## Equus caballus Protein phosphatase 1G (PPM1G) [ENSECAP00000016555]

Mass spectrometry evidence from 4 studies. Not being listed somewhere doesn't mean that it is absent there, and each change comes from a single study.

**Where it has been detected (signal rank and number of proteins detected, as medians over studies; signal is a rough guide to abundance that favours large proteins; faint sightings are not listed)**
* myofibroblasts [#1000 of 3200 (1 study)]
* endometrium [#1100 of 2000 (1 study)]
* superficial digital flexor tendon [#1800 of 4600 (1 study)]
* common digital extensor tendon [#1900 of 3800 (1 study)]
* deep digital flexor tendon [#2200 of 3900 (1 study)]
* right atrium [#3000 of 4800 (1 study)]
* left ventricle [#3000 of 4500 (1 study)]
* right ventricle [#3100 of 4600 (1 study)]